## CHLRE_06g300850v5 – (1 of 2) PTHR22715:SF0 - TRANSFORMING GROWTH FACTOR BETA REGULATOR 1 in Chlamydomonas reinhardtii

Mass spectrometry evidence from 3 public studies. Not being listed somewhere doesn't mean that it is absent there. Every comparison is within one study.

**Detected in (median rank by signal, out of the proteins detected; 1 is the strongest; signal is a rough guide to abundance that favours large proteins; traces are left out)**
- cultured cells	no. 5400 of 9200 (2 studies, 2900 to 7900)

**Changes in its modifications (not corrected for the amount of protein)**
- S530 phosphorylation (CHLRE_06g300850v5): high light for 24 h vs normal light, in Chlamydomonas reinhardtii cells grown photoautotrophically in TP medium (strains CC-124, CC-125 and CC-4375 IFT46::YFP): 2.5× higher (n=12)
- S982 phosphorylation (CHLRE_06g300850v5): high light for 24 h vs normal light, in Chlamydomonas reinhardtii cells grown photoautotrophically in TP medium (strains CC-124, CC-125 and CC-4375 IFT46::YFP): 2.3× lower (n=12)